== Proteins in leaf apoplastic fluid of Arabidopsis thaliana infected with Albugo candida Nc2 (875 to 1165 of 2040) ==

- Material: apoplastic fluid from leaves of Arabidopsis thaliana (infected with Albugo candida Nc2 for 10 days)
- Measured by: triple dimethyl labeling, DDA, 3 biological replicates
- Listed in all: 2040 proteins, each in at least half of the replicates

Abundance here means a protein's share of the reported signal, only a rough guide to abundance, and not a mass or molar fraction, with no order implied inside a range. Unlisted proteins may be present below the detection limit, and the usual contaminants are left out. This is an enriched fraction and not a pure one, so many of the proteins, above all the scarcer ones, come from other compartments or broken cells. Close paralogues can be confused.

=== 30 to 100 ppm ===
Gene or accession	Protein id	Description	Organism	Known location
AAE3	Q9SMT7	Oxalate--CoA ligase	Arabidopsis thaliana	cytoplasm
AARE	Q84LM4	Acylamino-acid-releasing enzyme	Arabidopsis thaliana	cytoplasm and nucleus
ACT7	P53492	Actin-7	Arabidopsis thaliana	cytoplasm and cytoskeleton
AHA1	P20649	ATPase 1, plasma membrane-type	Arabidopsis thaliana	cell membrane
AlNc14C92G5761;CCI43377.1	CCA20397		Albugo candida	
APF1	Q8VYV9	Aspartyl protease family protein 1	Arabidopsis thaliana	cell membrane
ARD2/ARD3	Q8GXE2	Acireductone dioxygenase 2	Arabidopsis thaliana	cytoplasm and nucleus
ARGAH2	Q9ZPF5	Arginase 2, chloroplastic/mitochondrial	Arabidopsis thaliana	mitochondrion and plastid
At1g13930	Q9XI93	Nodulin-related protein 2	Arabidopsis thaliana	
At1g28580	Q9FXJ2	GDSL esterase/lipase At1g28580	Arabidopsis thaliana	secreted
At1g33811	Q8L5Z1	GDSL esterase/lipase At1g33811	Arabidopsis thaliana	secreted
At1g72230	Q9C7T2	At1g72230/T9N14_17	Arabidopsis thaliana	
At2g05790	F4IHD3	Glucan endo-1,3-beta-D-glucosidase	Arabidopsis thaliana	
At2g25950	A0A1P8AXX7	PITH domain protein (DUF1000)	Arabidopsis thaliana	
At2g35010	O64764	Thioredoxin O1, mitochondrial	Arabidopsis thaliana	mitochondrion
At3g19010	Q9LJ65	2-oxoglutarate (2OG) and Fe(II)-dependent oxygenase superfamily protein	Arabidopsis thaliana	
At3g50840	Q8LPQ3	BTB/POZ domain-containing protein At3g50840	Arabidopsis thaliana	
At3g51330	Q84WU7	Eukaryotic aspartyl protease family protein	Arabidopsis thaliana	
At3g54440	Q8RWQ2	Lactase	Arabidopsis thaliana	
At3g61260	Q9M2D8	Uncharacterized protein At3g61260	Arabidopsis thaliana	cell membrane
At4g01130	Q9M153	GDSL esterase/lipase At4g01130	Arabidopsis thaliana	secreted
At4g18810	Q8VYA4	At4g18810	Arabidopsis thaliana	
At5g07360	F4K6N2	Amidase family protein	Arabidopsis thaliana	
At5g38900	Q9FMB1	FrnE protein-like	Arabidopsis thaliana	
At5g53140	Q94AT1	Probable protein phosphatase 2C 76	Arabidopsis thaliana	
At5g59670	Q9FN94	Receptor-like protein kinase At5g59670	Arabidopsis thaliana	cell membrane
AVP1	P31414	Pyrophosphate-energized vacuolar membrane proton pump 1	Arabidopsis thaliana	vacuole and endosome membrane
BTF3	Q9SMW7	Basic transcription factor 3	Arabidopsis thaliana	
CCI10212.1	CCI10212.1	unnamed protein product	Albugo candida	
CCI10406.1	CCI10406.1	unnamed protein product	Albugo candida	
CCI10477.1	CCI10477.1	unnamed protein product	Albugo candida	
CCI10952.1	CCI10952.1	unnamed protein product	Albugo candida	
CCI39648.1	CCI39648.1	unnamed protein product	Albugo candida	
CCI39711.1	CCI39711.1	unnamed protein product	Albugo candida	
CCI39776.1	CCI39776.1	unnamed protein product	Albugo candida	
CCI39899.1	CCI39899.1	unnamed protein product	Albugo candida	
CCI39907.1	CCI39907.1	unnamed protein product	Albugo candida	
CCI41887.1	CCI41887.1	unnamed protein product	Albugo candida	
CCI42177.1	CCI42177.1	unnamed protein product	Albugo candida	
CCI42678.1	CCI42678.1	unnamed protein product	Albugo candida	
CCI43261.1	CCI43261.1	unnamed protein product	Albugo candida	
CCI44207.1	CCI44207.1	unnamed protein product	Albugo candida	
CCI44427.1	CCI44427.1	unnamed protein product	Albugo candida	
CCI44606.1	CCI44606.1	unnamed protein product	Albugo candida	
CCI45303.1	CCI45303.1	unnamed protein product	Albugo candida	
CCI45793.1	CCI45793.1	unnamed protein product	Albugo candida	
CCI47434.1	CCI47434.1	unnamed protein product	Albugo candida	
CCI47926.1	CCI47926.1	unnamed protein product	Albugo candida	
CCI48056.1	CCI48056.1	unnamed protein product	Albugo candida	
CCI48441.1	CCI48441.1	unnamed protein product	Albugo candida	
CCI50234.1	CCI50234.1	unnamed protein product	Albugo candida	
CP29B	Q9ZUU4	RNA-binding protein CP29B, chloroplastic	Arabidopsis thaliana	plastid and chloroplast
CP33	Q39061	RNA-binding protein CP33, chloroplastic	Arabidopsis thaliana	plastid and chloroplast
CYCLASE2	Q94JT5	Cyclase-like protein 2	Arabidopsis thaliana	secreted and extracellular space
CYSD2	Q9SXS7	Bifunctional L-3-cyanoalanine synthase/cysteine synthase D2	Arabidopsis thaliana	cytoplasm
DCD	F4HYF3	Bifunctional D-cysteine desulfhydrase/1-aminocyclopropane-1-carboxylate deaminase, mitochondrial	Arabidopsis thaliana	mitochondrion
ENODL14	Q9SK27	Early nodulin-like protein 14	Arabidopsis thaliana	cell membrane
ENODL15	Q9SZ51	Early nodulin-like protein 15	Arabidopsis thaliana	cell membrane
ERD10	P42759	Dehydrin ERD10	Arabidopsis thaliana	
EXPA10	Q9LDR9	Expansin-A10	Arabidopsis thaliana	secreted and cell wall
F13E7.32	A0A178VI02	Eukaryotic aspartyl protease family protein	Arabidopsis thaliana	
F17A17.6	Q9S7W4	thiohydroximate-O-sulfate sulfate/sulfur-lyase (nitrile-forming)	Arabidopsis thaliana	
F18E5.200	O65423	AT4g21580/F18E5_200	Arabidopsis thaliana	
F18O22_50	Q8VZB5	Rubisco methyltransferase family protein	Arabidopsis thaliana	
F9D16.290	Q9SUP5	Pectin lyase-like superfamily protein	Arabidopsis thaliana	
FKBP16-4	Q9SR70	Peptidyl-prolyl cis-trans isomerase FKBP16-4, chloroplastic	Arabidopsis thaliana	plastid and chloroplast
GAPA2	Q9LPW0	Glyceraldehyde-3-phosphate dehydrogenase GAPA2, chloroplastic	Arabidopsis thaliana	plastid and chloroplast
GDPD5	Q9C907	Glycerophosphodiester phosphodiesterase GDPD5	Arabidopsis thaliana	secreted and cell wall
GLP10	Q9M263	Germin-like protein subfamily 2 member 4	Arabidopsis thaliana	secreted and extracellular space
GLT1	Q9LV03	Glutamate synthase 1 [NADH], chloroplastic	Arabidopsis thaliana	plastid and chloroplast
GLXI-LIKE	Q9LTR8	At5g57040	Arabidopsis thaliana	
GLYK	Q944I4	D-glycerate 3-kinase, chloroplastic	Arabidopsis thaliana	plastid and chloroplast
GNAT8	Q9ZV06	GCN5-related N-acetyltransferase 8	Arabidopsis thaliana	cytoplasm and nucleus
GRF6	P48349	14-3-3-like protein G-BOX factor 14 lambda	Arabidopsis thaliana	nucleus and cell membrane
GSA1	P42799	Glutamate-1-semialdehyde 2,1-aminomutase 1, chloroplastic	Arabidopsis thaliana	plastid and chloroplast
HIPL1	Q9SSG3	HIPL1 protein	Arabidopsis thaliana	cell membrane
HIPL2	Q94F08	HIPL2 protein	Arabidopsis thaliana	cell membrane
HSP70-4	Q9LHA8	Heat shock 70 kDa protein 4	Arabidopsis thaliana	cytoplasm and cytosol
HSP70-7	Q9LTX9	Heat shock 70 kDa protein 7, chloroplastic	Arabidopsis thaliana	plastid and chloroplast
HSP90-2/HSP90-3/HSP90-4	P55737	Heat shock protein 90-2	Arabidopsis thaliana	cytoplasm
HSP90-5	Q9SIF2	Heat shock protein 90-5, chloroplastic	Arabidopsis thaliana	plastid and chloroplast
IMPL1	Q94F00	Phosphatase IMPL1, chloroplastic	Arabidopsis thaliana	plastid and chloroplast
ISA3	Q9M0S5	Isoamylase 3, chloroplastic	Arabidopsis thaliana	plastid and chloroplast
IVD	Q9SWG0	Isovaleryl-CoA dehydrogenase, mitochondrial	Arabidopsis thaliana	mitochondrion
LEA26	O80576	At2g44060	Arabidopsis thaliana	
LOX2	P38418	Lipoxygenase 2, chloroplastic	Arabidopsis thaliana	plastid and chloroplast
LTP6	Q9LDB4	Non-specific lipid-transfer protein 6	Arabidopsis thaliana	
MBP1	Q9SAV0	Myrosinase-binding protein 1	Arabidopsis thaliana	
MNS3	Q93Y37	Mannosyl-oligosaccharide 1,2-alpha-mannosidase MNS3	Arabidopsis thaliana	Golgi
MRI1.6	A2RVV4	At5g57700	Arabidopsis thaliana	
MSR4	P54150	Peptide methionine sulfoxide reductase A4, chloroplastic	Arabidopsis thaliana	plastid and chloroplast
NMT1	Q9LTR9	Glycylpeptide N-tetradecanoyltransferase 1	Arabidopsis thaliana	cytoplasm
NTF2A	Q9FZK4	Nuclear transport factor 2A	Arabidopsis thaliana	cytoplasm and nucleus
NUDT26	Q9CAF2	Nudix hydrolase 26, chloroplastic	Arabidopsis thaliana	plastid and chloroplast
OTC	O50039	Ornithine transcarbamylase, chloroplastic	Arabidopsis thaliana	plastid and chloroplast
PAE5	Q9SR22	Pectin acetylesterase 5	Arabidopsis thaliana	secreted and cell wall
PAP1	Q9LMX4	Probable inactive purple acid phosphatase 1	Arabidopsis thaliana	secreted
PATL4	Q94C59	Patellin-4	Arabidopsis thaliana	membrane and cytoplasm
PDLP3	O22784	Plasmodesmata-located protein 3	Arabidopsis thaliana	cell membrane and cell junction
PER37	Q9LDN9	Peroxidase 37	Arabidopsis thaliana	secreted and vacuole
PETJ	Q93VA3	Cytochrome c6, chloroplastic	Arabidopsis thaliana	plastid and chloroplast
PGD1	Q9SH69	6-phosphogluconate dehydrogenase, decarboxylating 1, chloroplastic	Arabidopsis thaliana	plastid and chloroplast
PGM1	O04499	2,3-bisphosphoglycerate-independent phosphoglycerate mutase 1	Arabidopsis thaliana	cytoplasm
PME25	Q94CB1	Probable pectinesterase/pectinesterase inhibitor 25	Arabidopsis thaliana	secreted and cell wall
PPC3-1.2	Q9SIU8	Probable protein phosphatase 2C 20	Arabidopsis thaliana	
PPD1	O23403	PsbP domain-containing protein 1, chloroplastic	Arabidopsis thaliana	plastid and chloroplast
PPD2	Q8VY52	PsbP domain-containing protein 2, chloroplastic	Arabidopsis thaliana	plastid and chloroplast
PU1	Q8GTR4	Pullulanase 1, chloroplastic	Arabidopsis thaliana	plastid and chloroplast
RDL2	Q9LT77	Probable cysteine protease RDL2	Arabidopsis thaliana	
RFNR2	Q9S9P8	Ferredoxin--NADP reductase, root isozyme 2, chloroplastic	Arabidopsis thaliana	plastid and chloroplast
RPL1	Q9LY66	Large ribosomal subunit protein uL1c	Arabidopsis thaliana	plastid and chloroplast
RPL13B	P41127	Large ribosomal subunit protein eL13z	Arabidopsis thaliana	cytoplasm
RPL36C	Q9LZ57	Large ribosomal subunit protein eL36x	Arabidopsis thaliana	
RPL5A/RPL5B	Q8LBI1	Large ribosomal subunit protein uL18z	Arabidopsis thaliana	cytoplasm and nucleus
RPL8C	Q42064	Large ribosomal subunit protein uL2x	Arabidopsis thaliana	
RPS14B/RPS14A	Q9CAX6	Small ribosomal subunit protein uS11y	Arabidopsis thaliana	cytoplasm
RPSaA	Q08682	Small ribosomal subunit protein uS2z	Arabidopsis thaliana	cytoplasm
SBT3.13	Q8GUK4	Subtilisin-like protease SBT3.13	Arabidopsis thaliana	secreted
SCPL24	Q9M099	Serine carboxypeptidase 24	Arabidopsis thaliana	secreted and extracellular space
SCPL33	Q9LSM9	Serine carboxypeptidase-like 33	Arabidopsis thaliana	secreted
SCPL7	Q9SQX6	Serine carboxypeptidase-like 7	Arabidopsis thaliana	secreted
SUS1	P49040	Sucrose synthase 1	Arabidopsis thaliana	
TBL15	O80940	Protein trichome birefringence-like 15	Arabidopsis thaliana	membrane
TFCA	O04350	Tubulin-folding cofactor A	Arabidopsis thaliana	
TOR	Q9FR53	Serine/threonine-protein kinase TOR	Arabidopsis thaliana	cytoplasm and nucleus
TUBA6	P29511	Tubulin alpha-6 chain	Arabidopsis thaliana	cytoplasm and cytoskeleton
UBP12	Q9FPT1	Ubiquitin C-terminal hydrolase 12	Arabidopsis thaliana	
UEV1D	Q9SVD7	Ubiquitin-conjugating enzyme E2 variant 1D	Arabidopsis thaliana	
VHA-C	Q9SDS7	V-type proton ATPase subunit C	Arabidopsis thaliana	vacuole
VHA-G1	O82628	V-type proton ATPase subunit G1	Arabidopsis thaliana	cell membrane and vacuole
VLN4	O65570	Villin-4	Arabidopsis thaliana	cytoplasm and cytoskeleton
XCP2	Q9LM66	Cysteine protease XCP2	Arabidopsis thaliana	vacuole and cell membrane
XYN1	A0A1P8AWH8	Endo-1,4-beta-xylanase 1	Arabidopsis thaliana	secreted and cell wall
YCF54	Q9LVM3	Protein YCF54, chloroplastic	Arabidopsis thaliana	plastid and chloroplast
YchF1	Q9SA73	Obg-like ATPase 1	Arabidopsis thaliana	cytoplasm and cytosol

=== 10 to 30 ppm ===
Gene or accession	Accession	Description	Organism
ABCG36	Q9XIE2	ABC transporter G family member 36	Arabidopsis thaliana
ACR11	Q9FZ47	ACT domain-containing protein ACR11	Arabidopsis thaliana
ADF3	Q9ZSK4	Actin-depolymerizing factor 3	Arabidopsis thaliana
AIP1-2	Q9LV35	Actin-interacting protein 1-2	Arabidopsis thaliana
ALATS	P36428	Alanine--tRNA ligase	Arabidopsis thaliana
AlNc14C150G7512	CCI45286.1	proliferat	Albugo candida
AlNc14C239G9446	CCI41153.1	splicing f	Albugo candida
AlNc14C370G11092	CCI42349.1	mitogenact	Albugo candida
AOC4/AOC3	Q93ZC5	Allene oxide cyclase 4, chloroplastic	Arabidopsis thaliana
APXT	Q42593	L-ascorbate peroxidase T, chloroplastic	Arabidopsis thaliana
ASP2	P46645	Aspartate aminotransferase, cytoplasmic isozyme 1	Arabidopsis thaliana
At1g14210	F4HUG9	Ribonuclease T(2)	Arabidopsis thaliana
At1g25570	F4ICJ5	Di-glucose binding protein with Leucine-rich repeat domain-containing protein	Arabidopsis thaliana
At1g27020	O04551	Plant/protein	Arabidopsis thaliana
At1g36280	Q8GUN7	Adenylosuccinate lyase	Arabidopsis thaliana
At1g47710	Q9S7T8	Serpin-ZX	Arabidopsis thaliana
At1g70570	Q9C5F4	Anthranilate phosphoribosyltransferase	Arabidopsis thaliana
At2g22230	Q9SIE3	(3R)-hydroxymyristoyl-[acyl-carrier-protein] dehydratase	Arabidopsis thaliana
At2g23820	Q6DBH4	5-deoxynucleotidase	Arabidopsis thaliana
At2g32240	F4ISU2	Early endosome antigen	Arabidopsis thaliana
At2g35410	O82299	Putative chloroplast RNA binding protein	Arabidopsis thaliana
At2g35810	Q8VZP3	Ureidoglycolate hydrolase	Arabidopsis thaliana
At2g39710	O22282	Eukaryotic aspartyl protease family protein	Arabidopsis thaliana
At2g40660	Q93VB0	Nucleic acid-binding, OB-fold-like protein	Arabidopsis thaliana
At2g47010	Q944A3	At2g47010/F14M4.16	Arabidopsis thaliana
At3g02770	Q9M8R9	Putative 4-hydroxy-4-methyl-2-oxoglutarate aldolase 1	Arabidopsis thaliana
At3g05900	F4J9K9	Neurofilament protein-like protein	Arabidopsis thaliana
At3g07460	Q8L7K5	Uncharacterized protein At3g07460	Arabidopsis thaliana
At3g53180	F4J9A0	Nodulin/glutamine synthase-like protein	Arabidopsis thaliana
At3g57050	P53780	Cystathionine beta-lyase, chloroplastic	Arabidopsis thaliana
At3g57790	F4J3I0	Pectin lyase-like superfamily protein	Arabidopsis thaliana
At4g14930	A0A1P8B4G8	5-nucleotidase	Arabidopsis thaliana
At4g18930	O04147	Cyclic phosphodiesterase	Arabidopsis thaliana
At5g13200	Q9LYV6	GEM-like protein 5	Arabidopsis thaliana
At5g14590	Q8LPJ5	Isocitrate dehydrogenase [NADP], chloroplastic/mitochondrial	Arabidopsis thaliana
At5g41970	F4K000	Metal-dependent protein hydrolase	Arabidopsis thaliana
At5g42720	Q8VY12	Glucan endo-1,3-beta-D-glucosidase	Arabidopsis thaliana
At5g56590	Q9FJU9	Glucan endo-1,3-beta-glucosidase 13	Arabidopsis thaliana
At5g59680	Q9FN93	Probable LRR receptor-like serine/threonine-protein kinase At5g59680	Arabidopsis thaliana
At5g64380	Q9FMF1	D-fructose-1,6-bisphosphate 1-phosphohydrolase	Arabidopsis thaliana
BGLU15	O64879	Beta-glucosidase 15	Arabidopsis thaliana
BGLU16	Q9M1D0	Beta-glucosidase 16	Arabidopsis thaliana
BSL3/BSL2	Q9SHS7	Serine/threonine-protein phosphatase BSL3	Arabidopsis thaliana
CAR7	Q9SSL1	Protein C2-DOMAIN ABA-RELATED 7	Arabidopsis thaliana
CCI10205.1	CCI10205.1	unnamed protein product	Albugo candida
CCI10900.1	CCI10900.1	unnamed protein product	Albugo candida
CCI11010.1	CCI11010.1	unnamed protein product	Albugo candida
CCI40015.1	CCI40015.1	unnamed protein product	Albugo candida
CCI41189.1	CCI41189.1	unnamed protein product	Albugo candida
CCI41845.1	CCI41845.1	unnamed protein product	Albugo candida
CCI42363.1	CCI42363.1	unnamed protein product	Albugo candida
CCI42484.1	CCI42484.1	unnamed protein product	Albugo candida
CCI42636.1	CCI42636.1	unnamed protein product	Albugo candida
CCI43498.1	CCI43498.1	unnamed protein product	Albugo candida
CCI44051.1	CCI44051.1	unnamed protein product	Albugo candida
CCI44069.1	CCI44069.1	unnamed protein product	Albugo candida
CCI44162.1	CCI44162.1	unnamed protein product	Albugo candida
CCI44362.1	CCI44362.1	unnamed protein product	Albugo candida
CCI44608.1	CCI44608.1	unnamed protein product	Albugo candida
CCI44686.1	CCI44686.1	unnamed protein product	Albugo candida
CCI45572.1	CCI45572.1	unnamed protein product	Albugo candida
CCI45607.1	CCI45607.1	unnamed protein product	Albugo candida
CCI45834.1	CCI45834.1	unnamed protein product	Albugo candida
CCI45982.1	CCI45982.1	unnamed protein product	Albugo candida
CCI46763.1	CCI46763.1	unnamed protein product	Albugo candida
CCI46958.1	CCI46958.1	unnamed protein product	Albugo candida
CCI47371.1	CCI47371.1	unnamed protein product	Albugo candida
CCI47940.1	CCI47940.1	unnamed protein product	Albugo candida
CCI48173.1	CCI48173.1	unnamed protein product	Albugo candida
CCI48745.1	CCI48745.1	unnamed protein product	Albugo candida
CCI49450.1	CCI49450.1	unnamed protein product	Albugo candida
CCI49563.1	CCI49563.1	unnamed protein product	Albugo candida
CCI50269.1	CCI50269.1	unnamed protein product	Albugo candida
CCI50359.1	CCI50359.1	unnamed protein product	Albugo candida
CCI50807.1	CCI50807.1	unnamed protein product, partial	Albugo candida
CHC2/CHC1	Q0WLB5	Clathrin heavy chain 2	Arabidopsis thaliana
CHI1	P41088	Chalcone--flavanone isomerase 1	Arabidopsis thaliana
CXE5	Q9FX94	Probable carboxylesterase 5	Arabidopsis thaliana
CYFBP	Q9MA79	Fructose-1,6-bisphosphatase, cytosolic	Arabidopsis thaliana
CYP19-1	Q38900	Peptidyl-prolyl cis-trans isomerase CYP19-1	Arabidopsis thaliana
CYP37	P82869	Peptidyl-prolyl cis-trans isomerase CYP37, chloroplastic	Arabidopsis thaliana
DAAT	Q8L493	D-amino-acid transaminase, chloroplastic	Arabidopsis thaliana
DBP	O80837	Remorin	Arabidopsis thaliana
DEGP2	O82261	Protease Do-like 2, chloroplastic	Arabidopsis thaliana
DHQS	Q8VYV7	3-dehydroquinate synthase, chloroplastic	Arabidopsis thaliana
ENDO2	Q9C9G4	Endonuclease 2	Arabidopsis thaliana
F12A4.4	A0A1P8AVY5	Alpha/beta-Hydrolases superfamily protein	Arabidopsis thaliana
F16G20.200	O81746	Pectin lyase-like superfamily protein	Arabidopsis thaliana
F24K9.7	Q9SSJ0	Eukaryotic translation initiation factor 3 subunit G	Arabidopsis thaliana
FBA3	Q9ZU52	Fructose-bisphosphate aldolase 3, chloroplastic	Arabidopsis thaliana
FER	Q9SCZ4	Receptor-like protein kinase FERONIA	Arabidopsis thaliana
FER1	Q39101	Ferritin-1, chloroplastic	Arabidopsis thaliana
FQR1/At4g27270	Q9LSQ5	NAD(P)H dehydrogenase (quinone) FQR1	Arabidopsis thaliana
FXG1	Q9FXE5	Alpha-L-fucosidase 3	Arabidopsis thaliana
GDI1	Q9SFC6	Rho GDP-dissociation inhibitor 1	Arabidopsis thaliana
GGT3	Q9M0G0	Glutathione hydrolase 3	Arabidopsis thaliana
GLN1-2	Q8LCE1	Glutamine synthetase cytosolic isozyme 1-2	Arabidopsis thaliana
GLU2	Q9T0P4	Ferredoxin-dependent glutamate synthase 2, chloroplastic	Arabidopsis thaliana
GPX1/GPX7	P52032	Phospholipid hydroperoxide glutathione peroxidase 1, chloroplastic	Arabidopsis thaliana
GRF4	P46077	14-3-3-like protein GF14 phi	Arabidopsis thaliana
GRP3	Q9SL15	Glycine-rich protein 3	Arabidopsis thaliana
GSH1	P46309	Glutamate--cysteine ligase, chloroplastic	Arabidopsis thaliana
GSTU27	Q9LZG7	Glutathione S-transferase U27	Arabidopsis thaliana
HS1	Q9LUV2	Stress-response A/B barrel domain-containing protein HS1	Arabidopsis thaliana
HSBP	Q8GW48	Heat shock factor-binding protein	Arabidopsis thaliana
HSP70-17	F4JMJ1	Heat shock 70 kDa protein 17	Arabidopsis thaliana
LHCA3	Q9SY97	Photosystem I chlorophyll a/b-binding protein 3-1, chloroplastic	Arabidopsis thaliana
LYM1	Q93ZH0	LysM domain-containing GPI-anchored protein 1	Arabidopsis thaliana
MBD10	Q9XI36	Methyl-CpG-binding domain-containing protein 10	Arabidopsis thaliana
MDH2	P57106	Malate dehydrogenase 2, cytoplasmic	Arabidopsis thaliana
MLP28	Q9SSK9	MLP-like protein 28	Arabidopsis thaliana
MORF9	Q9LPZ1	Multiple organellar RNA editing factor 9, chloroplastic	Arabidopsis thaliana
NATA1	Q9ZV05	L-ornithine N5-acetyltransferase NATA1	Arabidopsis thaliana
NIA2	P11035	Nitrate reductase [NADH] 2	Arabidopsis thaliana
NSF	Q9M0Y8	Vesicle-fusing ATPase	Arabidopsis thaliana
NSP5	Q93XW5	Thiohydroximate-O-sulfate sulfur/sulfate-lyase (nitrile-forming) NSP5	Arabidopsis thaliana
NTRC	O22229	NADPH-dependent thioredoxin reductase 3	Arabidopsis thaliana
OSM34	P50700	Osmotin-like protein OSM34	Arabidopsis thaliana
PAP17	Q9SCX8	Purple acid phosphatase 17	Arabidopsis thaliana
PBP1	O04314	PYK10-binding protein 1	Arabidopsis thaliana
PER38	Q9LDA4	Peroxidase 38	Arabidopsis thaliana
PGDH1	O49485	D-3-phosphoglycerate dehydrogenase 1, chloroplastic	Arabidopsis thaliana
PHS2	Q9SD76	Alpha-glucan phosphorylase 2, cytosolic	Arabidopsis thaliana
PME41	Q8RXK7	Probable pectinesterase/pectinesterase inhibitor 41	Arabidopsis thaliana
PNP1	Q8GZQ3	Polyribonucleotide nucleotidyltransferase 1, chloroplastic	Arabidopsis thaliana
PPD4	O49292	PsbP domain-containing protein 4, chloroplastic	Arabidopsis thaliana
PPD6	Q9LXX5	PsbP domain-containing protein 6, chloroplastic	Arabidopsis thaliana
PRS4	Q680A5	Ribose-phosphate pyrophosphokinase 4	Arabidopsis thaliana
PSRP2	Q8VYM4	Small ribosomal subunit protein cS22	Arabidopsis thaliana
PXMT1	Q9C9M3	Paraxanthine methyltransferase 1	Arabidopsis thaliana
PYD3	Q8H183	Beta-ureidopropionase	Arabidopsis thaliana
RABG3F/RABG3E	Q9LS94	Ras-related protein RABG3f	Arabidopsis thaliana
RABH1B	O80501	Ras-related protein RABH1b	Arabidopsis thaliana
RCCR	Q8LDU4	Red chlorophyll catabolite reductase, chloroplastic	Arabidopsis thaliana
RD29A	Q06738	Low-temperature-induced 78 kDa protein	Arabidopsis thaliana
RGP1	Q9SRT9	UDP-arabinopyranose mutase 1	Arabidopsis thaliana
RPL11B/RPL11A	P42794	Large ribosomal subunit protein uL5y/uL5x/uL5w	Arabidopsis thaliana
RPL18AB	P51418	Large ribosomal subunit protein eL20y	Arabidopsis thaliana
RPL27AB/RPL27AC	Q9LR33	Large ribosomal subunit protein uL15y	Arabidopsis thaliana
RPL27C/RPL27B	P51419	Large ribosomal subunit protein eL27x	Arabidopsis thaliana
RPL4D	P49691	Large ribosomal subunit protein uL4y	Arabidopsis thaliana
RPL6B/RPL6C	Q9C9C6	Large ribosomal subunit protein eL6y	Arabidopsis thaliana
RPL7AB/RPL7AA	Q9LZH9	Large ribosomal subunit protein eL8y	Arabidopsis thaliana
RPP2A	P51407	Large ribosomal subunit protein P2z	Arabidopsis thaliana
RPS2C/RPS2D	P49688	Small ribosomal subunit protein uS5x	Arabidopsis thaliana
SBT2.2	Q9SUN6	Subtilisin-like protease SBT2.2	Arabidopsis thaliana
SCPL26	Q9ZQQ0	Serine carboxypeptidase-like 26	Arabidopsis thaliana
SCPL29	Q949Q7	Serine carboxypeptidase-like 29	Arabidopsis thaliana
SOQ1	Q8VZ10	Protein SUPPRESSOR OF QUENCHING 1, chloroplastic	Arabidopsis thaliana
SRF6	Q9C8M9	Protein STRUBBELIG-RECEPTOR FAMILY 6	Arabidopsis thaliana
T16L4.210	Q9SU81	Alkaline-phosphatase-like family protein	Arabidopsis thaliana
T26J12.3	O49297	At1g23205	Arabidopsis thaliana
THIC	O82392	Phosphomethylpyrimidine synthase, chloroplastic	Arabidopsis thaliana
TOPP2	P48482	Serine/threonine-protein phosphatase PP1 isozyme 2	Arabidopsis thaliana
UGD2	Q9LIA8	UDP-glucose 6-dehydrogenase 2	Arabidopsis thaliana
VAMP721/VAMP722	Q9ZTW3	Vesicle-associated membrane protein 721	Arabidopsis thaliana